A0A384MDR8 Pyruvate dehydrogenase E1 component subunit beta in Homo sapiens

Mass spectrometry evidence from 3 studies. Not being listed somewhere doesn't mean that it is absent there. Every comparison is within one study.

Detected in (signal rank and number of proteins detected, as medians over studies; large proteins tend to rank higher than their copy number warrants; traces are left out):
- LM2 cells [no. 2700 of 7400 (1 study)]
- blood platelets [no. 2000 of 4100 (1 study)]

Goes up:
- interleukin-4 (M2a polarisation) vs M-CSF-only control [surface proteins of human monocyte-derived macrophages differentiated in culture from CD14+ blood monocytes]: 2.2x (n=2)